== Mvl – Protein Malvolio in Drosophila melanogaster [P49283] ==

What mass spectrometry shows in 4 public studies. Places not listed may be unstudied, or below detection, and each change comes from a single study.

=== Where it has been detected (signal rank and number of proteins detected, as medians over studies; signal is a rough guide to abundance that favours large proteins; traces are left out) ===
• female reproductive tract | no. 1000 of 1700 (1 study)
• prepupa | no. 4600 of 6900 (1 study)

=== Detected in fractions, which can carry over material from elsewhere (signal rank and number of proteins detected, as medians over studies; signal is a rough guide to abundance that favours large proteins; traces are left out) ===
• Kc167 cells, nucleus | no. 380 of 3600 (1 study)

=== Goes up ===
• Fl(2)d knockdown vs lacZ control knockdown [Drosophila S2R+ cells]: 2.1-fold (n=4)